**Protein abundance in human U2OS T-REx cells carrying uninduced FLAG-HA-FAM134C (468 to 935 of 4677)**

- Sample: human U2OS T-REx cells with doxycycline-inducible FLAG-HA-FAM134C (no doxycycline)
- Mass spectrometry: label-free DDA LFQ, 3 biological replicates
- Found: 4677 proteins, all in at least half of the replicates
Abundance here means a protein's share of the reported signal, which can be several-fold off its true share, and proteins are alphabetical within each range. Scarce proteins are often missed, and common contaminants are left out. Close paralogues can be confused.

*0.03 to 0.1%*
Acetyl-CoA acetyltransferase, mitochondrial (ACAT1) [P24752]; Acetyl-CoA acetyltransferase, cytosolic (ACAT2) [Q9BWD1]; Cytoplasmic aconitate hydratase (ACO1) [P21399]; Acyl-coenzyme A thioesterase 2, mitochondrial (ACOT2/ACOT1) [P49753]; Actin-related protein 3 (ACTR3) [P61158]; S-adenosylhomocysteine hydrolase-like protein 1 (AHCYL1) [O43865]; Aminoacyl tRNA synthase complex-interacting multifunctional protein 1 (AIMP1) [Q12904]; Aminoacyl tRNA synthase complex-interacting multifunctional protein 2 (AIMP2) [Q13155]; Aldo-keto reductase family 1 member A1 (AKR1A1) [P14550]; Aldehyde dehydrogenase X, mitochondrial (ALDH1B1) [P30837]; Annexin A7 (ANXA7) [P20073]; AP-2 complex subunit beta (AP2B1) [P63010]; Acylamino-acid-releasing enzyme (APEH) [P13798]; ADP-ribosylation factor 1 (ARF1) [P84077]; ATP synthase peripheral stalk subunit d, mitochondrial (ATP5PD) [O75947]; Bleomycin hydrolase (BLMH) [Q13867]; Flavin reductase (NADPH) (BLVRB) [P30043].
Mitotic checkpoint protein BUB3 (BUB3) [O43684]; Hsp90 co-chaperone Cdc37 (CDC37) [Q16543]; Cell division control protein 42 homolog (CDC42) [P60953]; Protein CDV3 homolog (CDV3) [Q9UKY7]; Cytoskeleton-associated protein 4 (CKAP4) [Q07065]; Copine-3 (CPNE3) [O75131]; Casein kinase II subunit alpha (CSNK2A1/CSNK2A3) [P68400]; Catenin beta-1 (CTNNB1) [P35222]; NADH-cytochrome b5 reductase 3 (CYB5R3) [P00387]; ATP-dependent RNA helicase DDX19A (DDX19A) [Q9NUU7]; Probable ATP-dependent RNA helicase DDX6 (DDX6) [P26196]; ATP-dependent RNA helicase DHX15 (DHX15) [O43143]; ATP-dependent RNA helicase A (DHX9) [Q08211]; DnaJ homolog subfamily C member 7 (DNAJC7) [Q99615]; Deoxyuridine 5'-triphosphate nucleotidohydrolase, mitochondrial (DUT) [P33316]; Enoyl-CoA hydratase, mitochondrial (ECHS1) [P30084]; 116 kDa U5 small nuclear ribonucleoprotein component (EFTUD2) [Q15029].
EH domain-containing protein 1 (EHD1) [Q9H4M9]; Eukaryotic translation initiation factor 1 (EIF1) [P41567]; Eukaryotic translation initiation factor 2 subunit 3 (EIF2S3/EIF2S3B) [P41091]; Eukaryotic translation initiation factor 3 subunit E (EIF3E) [P60228]; Eukaryotic translation initiation factor 4B (EIF4B) [P23588]; Eukaryotic translation initiation factor 5B (EIF5B) [O60841]; Elongin-C (ELOC) [Q15369]; Gamma-enolase (ENO2) [P09104]; Peptidyl-prolyl cis-trans isomerase FKBP3 (FKBP3) [Q00688]; Rab GDP dissociation inhibitor alpha (GDI1) [P31150]; Lactoylglutathione lyase (GLO1) [Q04760]; Glutaredoxin-3 (GLRX3) [O76003]; Glutamate dehydrogenase 1, mitochondrial (GLUD1/GLUD2) [P00367]; COP9 signalosome complex subunit 1 (GPS1) [Q13098]; Histone H1.4 (H1-4/H1-3) [P10412]; Histone H2A type 1-J (H2AC14/H2AC12/H2AJ/…) [Q99878]; Histone H2B type 1-L (H2BC13/H2BC14/H2BC15/…) [Q99880].
Histone H3.3 (H3-3A/H3-4/H3-5) [P84243]; Histone acetyltransferase type B catalytic subunit (HAT1) [O14929]; Histone deacetylase 2 (HDAC2) [Q92769]; Hepatoma-derived growth factor (HDGF) [P51858]; Heterogeneous nuclear ribonucleoprotein A1 (HNRNPA1/HNRNPA1L2) [P09651]; Peroxisomal multifunctional enzyme type 2 (HSD17B4) [P51659]; Putative heat shock protein HSP 90-beta 2 (HSP90AB2P) [Q58FF8]; Isocitrate dehydrogenase [NADP] cytoplasmic (IDH1) [O75874]; Jupiter microtubule associated homolog 1 (JPT1) [Q9UK76]; Kinesin-like protein KIF11 (KIF11) [P52732]; Protein mago nashi homolog 2 (MAGOHB) [Q96A72]; Mitogen-activated protein kinase 1 (MAPK1) [P28482]; DNA mismatch repair protein Msh2 (MSH2) [P43246]; Monofunctional C1-tetrahydrofolate synthase, mitochondrial (MTHFD1L) [Q6UB35]; Major vault protein (MVP) [Q14764]; Myosin-10 (MYH10) [P35580]; N-alpha-acetyltransferase 15, NatA auxiliary subunit (NAA15) [Q9BXJ9].
Nascent polypeptide-associated complex subunit alpha, muscle-specific form (NACA) [E9PAV3]; Nicotinamide phosphoribosyltransferase (NAMPT) [P43490]; Nucleoside diphosphate kinase A (NME1) [P15531]; Nicotinamide N-methyltransferase (NNMT) [P40261]; RNA cytosine C(5)-methyltransferase NSUN2 (NSUN2) [Q08J23]; Cleavage and polyadenylation specificity factor subunit 5 (NUDT21) [O43809]; Ubiquitin thioesterase OTUB1 (OTUB1) [Q96FW1]; Protein-L-isoaspartate(D-aspartate) O-methyltransferase (PCMT1) [P22061]; Protein disulfide-isomerase A4 (PDIA4) [P13667]; ATP-dependent 6-phosphofructokinase, muscle type (PFKM) [P08237]; Plastin-3 (PLS3) [P13797]; Protein phosphatase methylesterase 1 (PPME1) [Q9Y570]; Serine/threonine-protein phosphatase 2A catalytic subunit alpha isoform (PPP2CA) [P67775]; Protein arginine N-methyltransferase 5 (PRMT5) [O14744]; 26S proteasome non-ATPase regulatory subunit 14 (PSMD14) [O00487]; 26S proteasome non-ATPase regulatory subunit 6 (PSMD6) [Q15008]; 26S proteasome non-ATPase regulatory subunit 8 (PSMD8) [P48556].
Prothymosin alpha (PTMA) [P06454]; Pyrroline-5-carboxylate reductase 1, mitochondrial (PYCR1) [P32322]; Protein RCC2 (RCC2) [Q9P258]; Reticulocalbin-1 (RCN1) [Q15293]; Large ribosomal subunit protein eL14 (RPL14) [P50914]; Large ribosomal subunit protein eL22 (RPL22) [P35268]; Large ribosomal subunit protein uL14 (RPL23) [P62829]; Large ribosomal subunit protein eL24 (RPL24) [P83731]; Large ribosomal subunit protein eL28 (RPL28) [P46779]; Large ribosomal subunit protein eL30 (RPL30) [P62888]; Large ribosomal subunit protein eL31 (RPL31) [P62899]; Large ribosomal subunit protein uL6 (RPL9) [P32969]; Dolichyl-diphosphooligosaccharide--protein glycosyltransferase subunit 2 (RPN2) [P04844]; Small ribosomal subunit protein eS10 (RPS10) [P46783]; Small ribosomal subunit protein uS8 (RPS15A) [P62244]; Small ribosomal subunit protein eS25 (RPS25) [P62851]; Ribonucleoside-diphosphate reductase subunit M2 (RRM2) [P31350].
RuvB-like 1 (RUVBL1) [Q9Y265]; Serine--tRNA ligase, cytoplasmic (SARS1) [P49591]; Succinate dehydrogenase [ubiquinone] flavoprotein subunit, mitochondrial (SDHA) [P31040]; Protein transport protein Sec24C (SEC24C) [P53992]; Protein transport protein Sec31A (SEC31A) [O94979]; Splicing factor 3A subunit 1 (SF3A1) [Q15459]; Splicing factor 3B subunit 2 (SF3B2) [Q13435]; S-phase kinase-associated protein 1 (SKP1) [P63208]; U5 small nuclear ribonucleoprotein 200 kDa helicase (SNRNP200) [O75643]; Small nuclear ribonucleoprotein Sm D2 (SNRPD2) [P62316]; Sorbitol dehydrogenase (SORD) [Q00796]; Signal recognition particle subunit SRP68 (SRP68) [Q9UHB9]; Signal recognition particle subunit SRP72 (SRP72) [O76094]; Tubulin-specific chaperone A (TBCA) [O75347]; Nucleoprotein TPR (TPR) [P12270]; Tubulin alpha-3E chain (TUBA3E) [Q6PEY2]; Twinfilin-1 (TWF1) [Q12792].
Thioredoxin domain-containing protein 5 (TXNDC5) [Q8NBS9]; Vacuolar protein sorting-associated protein 35 (VPS35) [Q96QK1]; Y-box-binding protein 1 (YBX1) [P67809]; Zyxin (ZYX) [Q15942].

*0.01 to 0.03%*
Putative protein-lysine deacylase ABHD14B (ABHD14B) [Q96IU4]; Cytosolic acyl coenzyme A thioester hydrolase (ACOT7) [O00154]; Fatty acid CoA ligase Acsl3 (ACSL3) [O95573]; Actin-related protein 2 (ACTR2) [P61160]; Alcohol dehydrogenase class-3 (ADH5) [P11766]; Adenosine kinase (ADK) [P55263]; Proteasomal ubiquitin receptor ADRM1 (ADRM1) [Q16186]; Mitochondrial inner membrane m-AAA protease component AFG3L2 (AFG3L2) [Q9Y4W6]; Alkyldihydroxyacetonephosphate synthase, peroxisomal (AGPS) [O00116]; Protein AHNAK2 (AHNAK2) [Q8IVF2]; Adenylate kinase isoenzyme 1 (AK1) [P00568]; A-kinase anchor protein 12 (AKAP12) [Q02952]; CD166 antigen (ALCAM) [Q13740]; 4-trimethylaminobutyraldehyde dehydrogenase (ALDH9A1) [P49189]; AMP deaminase 2 (AMPD2) [Q01433]; Annexin A11 (ANXA11) [P50995]; Annexin A3 (ANXA3) [P12429]; AP-1 complex subunit gamma-1 (AP1G1) [O43747]; Apoptosis inhibitor 5 (API5) [Q9BZZ5].
Adipocyte plasma membrane-associated protein (APMAP) [Q9HDC9]; Adenine phosphoribosyltransferase (APRT) [P07741]; ADP-ribosylation factor GTPase-activating protein 1 (ARFGAP1) [Q8N6T3]; Rho GTPase-activating protein 1 (ARHGAP1) [Q07960]; Actin-related protein 2/3 complex subunit 1B (ARPC1B) [O15143]; Actin-related protein 2/3 complex subunit 3 (ARPC3) [O15145]; Actin-related protein 2/3 complex subunit 4 (ARPC4) [P59998]; Asparagine synthetase [glutamine-hydrolyzing] (ASNS) [P08243]; Atlastin-3 (ATL3) [Q6DD88]; Copper transport protein ATOX1 (ATOX1) [O00244]; Sarcoplasmic/endoplasmic reticulum calcium ATPase 2 (ATP2A2) [P16615]; ATP synthase F(1) complex subunit gamma, mitochondrial (ATP5F1C) [P36542]; ATP synthase F(0) complex subunit g, mitochondrial (ATP5MG) [O75964]; V-type proton ATPase catalytic subunit A (ATP6V1A) [P38606]; V-type proton ATPase subunit B, brain isoform (ATP6V1B2) [P21281]; Ataxin-2-like protein (ATXN2L) [Q8WWM7]; Beta-2-microglobulin (B2M) [P61769]; Mitochondrial dicarboxylate carrier (B4DLN1); BAG family molecular chaperone regulator 2 (BAG2) [O95816].
Barrier-to-autointegration factor (BANF1) [O75531]; Branched-chain-amino-acid aminotransferase, cytosolic (BCAT1) [P54687]; Biliverdin reductase A (BLVRA) [P53004]; Complement component 1 Q subcomponent-binding protein, mitochondrial (C1QBP) [Q07021]; Calretinin (CALB2) [P22676]; Calumenin (CALU) [O43852]; Calpain-1 catalytic subunit (CAPN1) [P07384]; Cysteine--tRNA ligase, cytoplasmic (CARS1) [P49589]; Caveolae-associated protein 1 (CAVIN1) [Q6NZI2]; Carbonyl reductase [NADPH] 1 (CBR1) [P16152]; PAT complex subunit CCDC47 (CCDC47) [Q96A33]; CD44 antigen (CD44) [P16070]; CUGBP Elav-like family member 1 (CELF1) [Q92879]; Cofilin-2 (CFL2) [Q9Y281]; Chromodomain-helicase-DNA-binding protein 4 (CHD4) [Q14839]; Anamorsin (CIAPIN1) [Q6FI81]; Creatine kinase B-type (CKB) [P12277]; Clathrin light chain A (CLTA) [P09496]; UMP-CMP kinase (CMPK1) [P30085].
CCHC-type zinc finger nucleic acid binding protein (CNBP) [P62633]; 2',3'-cyclic-nucleotide 3'-phosphodiesterase (CNP) [P09543]; Coatomer subunit beta (COPB1) [P53618]; COP9 signalosome complex subunit 3 (COPS3) [Q9UNS2]; COP9 signalosome complex subunit 4 (COPS4) [Q9BT78]; Coronin-1C (CORO1C) [Q9ULV4]; Cytochrome c oxidase subunit 4 isoform 1, mitochondrial (COX4I1) [P13073]; Oxygen-dependent coproporphyrinogen-III oxidase, mitochondrial (CPOX) [P36551]; Casein kinase II subunit alpha' (CSNK2A2) [P19784]; Casein kinase II subunit beta (CSNK2B) [P67870]; Cystatin-B (CSTB) [P04080]; Cleavage stimulation factor subunit 2 (CSTF2) [P33240]; Catenin delta-1 (CTNND1) [O60716]; Cathepsin B (CTSB) [P07858]; Src substrate cortactin (CTTN) [Q14247]; Cullin-2 (CUL2) [Q13617]; Cullin-4B (CUL4B) [Q13620]; Protein CutA (CUTA) [O60888]; Cytoplasmic FMR1-interacting protein 1 (CYFIP1) [Q7L576].
CYFIP-related Rac1 interactor B (CYRIB) [Q9NUQ9]; Drebrin-like protein (DBNL) [Q9UJU6]; Dolichyl-diphosphooligosaccharide--protein glycosyltransferase 48 kDa subunit (DDOST) [P39656]; ATP-dependent RNA helicase DDX3X (DDX3X/DDX3Y) [O00571]; Probable ATP-dependent RNA helicase DDX46 (DDX46) [Q7L014]; Protein diaphanous homolog 1 (DIAPH1) [O60610]; Dihydrolipoyllysine-residue acetyltransferase component of pyruvate dehydrogenase complex, mitochondrial (DLAT) [P10515]; Dihydrolipoyllysine-residue succinyltransferase component of 2-oxoglutarate dehydrogenase complex, mitochondrial (DLST) [P36957]; DnaJ homolog subfamily A member 2 (DNAJA2) [O60884]; DnaJ homolog subfamily B member 1 (DNAJB1) [P25685]; DnaJ homolog subfamily C member 8 (DNAJC8) [O75937]; Dynamin-2 (DNM2) [P50570]; Aspartyl aminopeptidase (DNPEP) [Q9ULA0]; Dipeptidyl peptidase 3 (DPP3) [Q9NY33]; Dystonin (DST) [Q03001]; Destrin (DSTN) [P60981]; Cytoplasmic dynein 1 light intermediate chain 1 (DYNC1LI1) [Q9Y6G9]; Proteasome adapter and scaffold protein ECM29 (ECPAS) [Q5VYK3]; Eukaryotic translation initiation factor 2A (EIF2A) [Q9BY44].
Translation initiation factor eIF2B subunit alpha (EIF2B1) [Q14232]; Translation initiation factor eIF2B subunit beta (EIF2B2) [P49770]; Eukaryotic translation initiation factor 3 subunit G (EIF3G) [O75821]; Eukaryotic translation initiation factor 3 subunit H (EIF3H) [O15372]; Eukaryotic translation initiation factor 3 subunit J (EIF3J) [O75822]; Eukaryotic translation initiation factor 4E (EIF4E) [P06730]; Eukaryotic translation initiation factor 5 (EIF5) [P55010]; Eukaryotic translation initiation factor 6 (EIF6) [P56537]; Zinc phosphodiesterase ELAC protein 2 (ELAC2) [Q9BQ52]; Elongin-B (ELOB) [Q15370]; Protein enabled homolog (ENAH) [Q8N8S7]; Ephrin type-A receptor 2 (EPHA2) [P29317]; Enhancer of rudimentary homolog (ERH) [P84090]; ERO1-like protein alpha (ERO1A) [Q96HE7]; Endoplasmic reticulum resident protein 44 (ERP44) [Q9BS26]; Eukaryotic peptide chain release factor subunit 1 (ETF1) [P62495]; Electron transfer flavoprotein subunit alpha, mitochondrial (ETFA) [P13804]; Farnesyl pyrophosphate synthase (FDPS) [P14324]; Four and a half LIM domains protein 1 (FHL1) [Q13642].
Four and a half LIM domains protein 2 (FHL2) [Q14192]; Peptidyl-prolyl cis-trans isomerase FKBP10 (FKBP10) [Q96AY3]; Ras GTPase-activating protein-binding protein 1 (G3BP1) [Q13283]; UDP-glucose 4-epimerase (GALE) [Q14376]; Gem-associated protein 5 (GEMIN5) [Q8TEQ6]; ATPase GET3 (GET3) [O43681]; GDP-L-fucose synthase (GFUS) [Q13630]; Glyoxalase domain-containing protein 4 (GLOD4) [Q9HC38]; Guanine nucleotide-binding protein G(I)/G(S)/G(T) subunit beta-2 (GNB2) [P62879]; Glucosamine-6-phosphate deaminase 1 (GNPDA1) [P46926]; Glucosamine 6-phosphate N-acetyltransferase (GNPNAT1) [Q96EK6]; Glycerol-3-phosphate dehydrogenase, mitochondrial (GPD2) [P43304]; Gephyrin (GPHN) [Q9NQX3]; Growth factor receptor-bound protein 2 (GRB2) [P62993]; Glyoxylate reductase/hydroxypyruvate reductase (GRHPR) [Q9UBQ7]; GrpE protein homolog 1, mitochondrial (GRPEL1) [Q9HAV7]; G-rich sequence factor 1 (GRSF1) [Q12849]; Glutathione reductase, mitochondrial (GSR) [P00390]; Glutathione synthetase (GSS) [P48637].
Maleylacetoacetate isomerase (GSTZ1) [O43708]; Histone H4 (H4C1) [P62805]; Very-long-chain (3R)-3-hydroxyacyl-CoA dehydratase 3 (HACD3) [Q9P035]; Histidine--tRNA ligase, cytoplasmic (HARS1) [P12081]; Host cell factor 1 (HCFC1) [P51610]; Vigilin (HDLBP) [Q00341]; Hepatocyte growth factor-regulated tyrosine kinase substrate (HGS) [O14964]; Hexokinase-1 (HK1) [P19367]; HLA class I histocompatibility antigen, A alpha chain (HLA-A) [P04439]; HLA class I histocompatibility antigen, B alpha chain (HLA-B) [P01889]; Heterogeneous nuclear ribonucleoproteins A2/B1 (HNRNPA2B1) [P22626]; Heterogeneous nuclear ribonucleoprotein H (HNRNPH1) [P31943]; Heterogeneous nuclear ribonucleoprotein L (HNRNPL) [P14866]; Heterogeneous nuclear ribonucleoprotein U-like protein 1 (HNRNPUL1) [Q9BUJ2]; Isoleucine--tRNA ligase, mitochondrial (IARS2) [Q9NSE4]; Insulin-degrading enzyme (IDE) [P14735]; Isocitrate dehydrogenase [NAD] subunit alpha, mitochondrial (IDH3A) [P50213]; Interleukin enhancer-binding factor 3 (ILF3) [Q12906]; Scaffold protein ILK (ILK) [Q13418].
Integrin alpha-3 (ITGA3) [P26006]; Inosine triphosphate pyrophosphatase (ITPA) [Q9BY32]; KH domain-containing, RNA-binding, signal transduction-associated protein 1 (KHDRBS1) [Q07666]; Chromosome-associated kinesin KIF4A (KIF4A) [O95239]; Kinesin light chain 2 (KLC2) [Q9H0B6]; Importin subunit alpha-7 (KPNA6) [O60684]; La-related protein 1 (LARP1) [Q6PKG0]; LIM and senescent cell antigen-like-containing domain protein 1 (LIMS1) [P48059]; Lipoma-preferred partner (LPP) [Q93052]; Putative RNA-binding protein Luc7-like 2 (LUC7L2) [Q9Y383]; Acyl-protein thioesterase 2 (LYPLA2) [O95372]; Mesencephalic astrocyte-derived neurotrophic factor (MANF) [P55145]; Dual specificity mitogen-activated protein kinase kinase 1 (MAP2K1) [Q02750]; Matrin-3 (MATR3) [P43243]; Malignant T-cell-amplified sequence 1 (MCTS1) [Q9ULC4]; NAD-dependent malic enzyme, mitochondrial (ME2) [P23368]; MMS19 nucleotide excision repair protein homolog (MMS19) [Q96T76]; S-methyl-5'-thioadenosine phosphorylase (MTAP) [Q13126]; Bifunctional methylenetetrahydrofolate dehydrogenase/cyclohydrolase, mitochondrial (MTHFD2) [P13995].
Myotrophin (MTPN) [P58546]; Exosome RNA helicase MTR4 (MTREX) [P42285]; MYG1 exonuclease (MYG1) [Q9HB07]; Unconventional myosin-Ic (MYO1C) [O00159]; N-acetylneuraminate-9-phosphate synthase (NANS) [Q9NR45]; Nucleosome assembly protein 1-like 4 (NAP1L4) [Q99733]; Condensin complex subunit 3 (NCAPG) [Q9BPX3]; Condensin complex subunit 2 (NCAPH) [Q15003]; Kinetochore protein NDC80 homolog (NDC80) [O14777]; Protein NipSnap homolog 1 (NIPSNAP1) [Q9BPW8]; Neurolysin, mitochondrial (NLN) [Q9BYT8]; Nucleoside diphosphate kinase homolog 7 (NME7) [Q9Y5B8]; NPC intracellular cholesterol transporter 2 (NPC2) [P61916]; Nuclear protein localization protein 4 homolog (NPLOC4) [Q8TAT6]; NAD(P)H dehydrogenase [quinone] 1 (NQO1) [P15559]; Nardilysin (NRDC) [O43847]; Nuclear pore complex protein Nup93 (NUP93) [Q8N1F7]; 2-oxoglutarate dehydrogenase complex component E1 (OGDH) [Q02218]; Platelet-activating factor acetylhydrolase IB subunit beta (PAFAH1B1) [P43034].
Platelet-activating factor acetylhydrolase IB subunit alpha1 (PAFAH1B3) [Q15102]; Serine/threonine-protein kinase PAK 2 (PAK2) [Q13177]; Bifunctional 3'-phosphoadenosine 5'-phosphosulfate synthase 1 (PAPSS1) [O43252]; Bifunctional 3'-phosphoadenosine 5'-phosphosulfate synthase 2 (PAPSS2) [O95340]; PEST proteolytic signal-containing nuclear protein (PCNP) [Q8WW12]; 28 kDa heat- and acid-stable phosphoprotein (PDAP1) [Q13442]; Programmed cell death protein 5 (PDCD5) [O14737]; Pyruvate dehydrogenase E1 component subunit alpha, somatic form, mitochondrial (PDHA1) [P08559]; PDZ and LIM domain protein 4 (PDLIM4) [P50479]; Sister chromatid cohesion protein PDS5 homolog A (PDS5A) [Q29RF7]; Xaa-Pro dipeptidase (PEPD) [P12955]; Prefoldin subunit 1 (PFDN1) [O60925]; Prefoldin subunit 5 (PFDN5) [Q99471]; ATP-dependent 6-phosphofructokinase, liver type (PFKL) [P17858]; Phosphoglucomutase-1 (PGM1) [P36871]; Phospholipase A-2-activating protein (PLAA) [Q9Y263]; Mitochondrial-processing peptidase subunit alpha (PMPCA) [Q10713]; Pyridoxine-5'-phosphate oxidase (PNPO) [Q9NVS9]; Polyribonucleotide nucleotidyltransferase 1, mitochondrial (PNPT1) [Q8TCS8].
DNA-directed RNA polymerase II subunit RPB2 (POLR2B) [P30876]; NADPH--cytochrome P450 reductase (POR) [P16435]; Amidophosphoribosyltransferase (PPAT) [Q06203]; Peptidyl-prolyl cis-trans isomerase D (PPID) [Q08752]; Peptidyl-prolyl cis-trans isomerase F, mitochondrial (PPIF) [P30405]; Protein phosphatase 1 regulatory subunit 14B (PPP1R14B) [Q96C90]; Serine/threonine-protein phosphatase 2A 65 kDa regulatory subunit A beta isoform (PPP2R1B) [P30154]; Serine/threonine-protein phosphatase 2A 55 kDa regulatory subunit B alpha isoform (PPP2R2A) [P63151]; Palmitoyl-protein thioesterase 1 (PPT1) [P50897]; Peroxiredoxin-4 (PRDX4) [Q13162]; Pre-mRNA-processing factor 19 (PRPF19) [Q9UMS4]; Pre-mRNA-processing-splicing factor 8 (PRPF8) [Q6P2Q9]; Ribose-phosphate pyrophosphokinase 1 (PRPS1) [P60891]; Prosaposin (PSAP) [P07602]; Proteasome subunit beta type-6 (PSMB6) [P28072]; Proteasome subunit beta type-7 (PSMB7) [Q99436]; 26S proteasome non-ATPase regulatory subunit 9 (PSMD9) [O00233]; Proteasome activator complex subunit 3 (PSME3) [P61289]; Serine/threonine-protein phosphatase 2A activator (PTPA) [Q15257].
Tyrosine-protein phosphatase non-receptor type 1 (PTPN1) [P18031]; Tyrosine-protein phosphatase non-receptor type 11 (PTPN11) [Q06124]; Glycogen phosphorylase, brain form (PYGB) [P11216]; Glycogen phosphorylase, liver form (PYGL) [P06737]; Ras-related protein Rab-10 (RAB10) [P61026]; Ras-related protein Rab-1B (RAB1B) [Q9H0U4]; Ras-related protein Rab-5C (RAB5C) [P51148]; Ras-related protein Rab-6A (RAB6A) [P20340]; Ras-related protein Rab-7a (RAB7A) [P51149]; UV excision repair protein RAD23 homolog B (RAD23B) [P54727]; Histone-binding protein RBBP7 (RBBP7) [Q16576]; Radixin (RDX) [P35241]; Transforming protein RhoA (RHOA) [P61586]; Replication protein A 70 kDa DNA-binding subunit (RPA1) [P27694]; Replication protein A 32 kDa subunit (RPA2) [P15927]; Large ribosomal subunit protein uL11 (RPL12) [P30050]; Large ribosomal subunit protein eL29 (RPL29) [P47914]; Large ribosomal subunit protein eL34 (RPL34) [P49207]; Large ribosomal subunit protein uL29 (RPL35) [P42766].
Large ribosomal subunit protein eL36 (RPL36) [Q9Y3U8]; Large ribosomal subunit protein eL43 (RPL37A) [P61513]; Small ribosomal subunit protein uS19 (RPS15) [P62841]; Small ribosomal subunit protein eS21 (RPS21) [P63220]; Small ribosomal subunit protein uS12 (RPS23) [P62266]; Small ribosomal subunit protein eS24 (RPS24) [P62847]; Small ribosomal subunit protein eS26 (RPS26) [P62854]; Ribosomal protein eS27-like (RPS27L) [Q71UM5]; Small ribosomal subunit protein uS14 (RPS29) [P62273]; RNA transcription, translation and transport factor protein (RTRAF) [Q9Y224]; SUMO-activating enzyme subunit 1 (SAE1) [Q9UBE0]; Small COPII coat GTPase SAR1A (SAR1A) [Q9NR31]; Ribosome maturation protein SBDS (SBDS) [Q9Y3A5]; Secernin-1 (SCRN1) [Q12765]; Vesicle-trafficking protein SEC22b (SEC22B) [O75396]; Protein transport protein Sec23A (SEC23A) [Q15436]; SERPINE1 mRNA-binding protein 1 (SERBP1) [Q8NC51]; Splicing factor 3A subunit 3 (SF3A3) [Q12874]; Sideroflexin-1 (SFXN1) [Q9H9B4].
SH3 domain-binding glutamic acid-rich-like protein 3 (SH3BGRL3) [Q9H299]; Endophilin-A2 (SH3GL1) [Q99961]; SRA stem-loop-interacting RNA-binding protein, mitochondrial (SLIRP) [Q9GZT3]; Structural maintenance of chromosomes protein 1A (SMC1A) [Q14683]; Structural maintenance of chromosomes protein 3 (SMC3) [Q9UQE7]; Structural maintenance of chromosomes flexible hinge domain-containing protein 1 (SMCHD1) [A6NHR9]; Spermine synthase (SMS) [P52788]; Small nuclear ribonucleoprotein-associated proteins B and B' (SNRPB/SNRPN) [P14678]; Small nuclear ribonucleoprotein Sm D1 (SNRPD1) [P62314]; Sorting nexin-2 (SNX2) [O60749]; Sorting nexin-8 (SNX8) [Q9Y5X2]; Superoxide dismutase [Mn], mitochondrial (SOD2) [P04179]; C-Jun-amino-terminal kinase-interacting protein 4 (SPAG9) [O60271]; Sepiapterin reductase (SPR) [P35270]; Sorcin (SRI) [P30626]; Spermidine synthase (SRM) [P19623]; Signal recognition particle 14 kDa protein (SRP14) [P37108]; Signal recognition particle subunit SRP54 (SRP54) [P61011]; Signal recognition particle 9 kDa protein (SRP9) [P49458].
Serrate RNA effector molecule homolog (SRRT) [Q9BXP5]; Signal transducer and activator of transcription 3 (STAT3) [P40763]; Succinate--CoA ligase [ADP/GDP-forming] subunit alpha, mitochondrial (SUCLG1) [P53597]; Protein SGT1 homolog (SUGT1) [Q9Y2Z0]; Heterogeneous nuclear ribonucleoprotein Q (SYNCRIP) [O60506]; Nesprin-1 (SYNE1) [Q8NF91]; Nesprin-2 (SYNE2) [Q8WXH0]; TAR DNA-binding protein 43 (TARDBP) [Q13148]; Tubulin-folding cofactor B (TBCB) [Q99426]; FAST kinase domain-containing protein 4 (TBRG4) [Q969Z0]; Transcription elongation factor A protein 1 (TCEA1) [P23193]; Transcription elongation regulator 1 (TCERG1) [O14776]; Fructose-2,6-bisphosphatase TIGAR (TIGAR) [Q9NQ88]; Mitochondrial import inner membrane translocase subunit TIM44 (TIMM44) [O43615]; TIP41-like protein (TIPRL) [O75663]; Transmembrane emp24 domain-containing protein 10 (TMED10) [P49755]; Thymosin beta-4 (TMSB4X) [P62328]; Mitochondrial import receptor subunit TOM34 (TOMM34) [Q15785]; Mitochondrial import receptor subunit TOM70 (TOMM70) [O94826].
Tumor protein D54 (TPD52L2) [O43399]; Tropomyosin alpha-4 chain (TPM4) [P67936]; E3 ubiquitin/ISG15 ligase TRIM25 (TRIM25) [Q14258]; Pachytene checkpoint protein 2 homolog (TRIP13) [Q15645]; Thyroid receptor-interacting protein 6 (TRIP6) [Q15654]; Multifunctional methyltransferase subunit TRM112-like protein (TRMT112) [Q9UI30]; Translin (TSN) [Q15631]; Tubulin--tyrosine ligase-like protein 12 (TTLL12) [Q14166]; Tubulin gamma-1 chain (TUBG1/TUBG2) [P23258]; Twinfilin-2 (TWF2) [Q6IBS0]; Alpha-taxilin (TXLNA) [P40222]; Thioredoxin-like protein 1 (TXNL1) [O43396]; Splicing factor U2AF 65 kDa subunit (U2AF2) [P26368]; SUMO-activating enzyme subunit 2 (UBA2) [Q9UBT2]; Ubiquitin-conjugating enzyme E2 C (UBE2C) [O00762]; Ubiquitin-conjugating enzyme E2 D3 (UBE2D3/UBE2D2) [P61077]; SUMO-conjugating enzyme UBC9 (UBE2I) [P63279]; Ubiquitin-conjugating enzyme E2 K (UBE2K) [P61086]; Ubiquitin-conjugating enzyme E2 L3 (UBE2L3) [P68036].
Ubiquitin-conjugating enzyme E2 Z (UBE2Z) [Q9H832]; Ubiquilin-1 (UBQLN1) [Q9UMX0]; E3 ubiquitin-protein ligase UBR4 (UBR4) [Q5T4S7]; UBX domain-containing protein 1 (UBXN1) [Q04323]; UDP-glucose 6-dehydrogenase (UGDH) [O60701]; UDP-glucose:glycoprotein glucosyltransferase 1 (UGGT1) [Q9NYU2]; Uridine 5'-monophosphate synthase (UMPS) [P11172]; Protein unc-13 homolog D (UNC13D) [Q70J99]; Uroporphyrinogen decarboxylase (UROD) [P06132]; General vesicular transport factor p115 (USO1) [O60763]; Ubiquitin carboxyl-terminal hydrolase 7 (USP7) [Q93009]; Vesicle-associated membrane protein-associated protein A (VAPA) [Q9P0L0]; Vesicle-associated membrane protein-associated protein B/C (VAPB) [O95292]; Vasodilator-stimulated phosphoprotein (VASP) [P50552]; Synaptic vesicle membrane protein VAT-1 homolog (VAT1) [Q99536]; Prefoldin subunit 3 (VBP1) [P61758]; Non-selective voltage-gated ion channel VDAC1 (VDAC1) [P21796]; Vacuolar protein sorting-associated protein VTA1 homolog (VTA1) [Q9NP79]; Tryptophan--tRNA ligase, cytoplasmic (WARS1) [P23381].
5'-3' exoribonuclease 2 (XRN2) [Q9H0D6]; Tyrosine--tRNA ligase, mitochondrial (YARS2) [Q9Y2Z4]; Centromere/kinetochore protein zw10 homolog (ZW10) [O43264].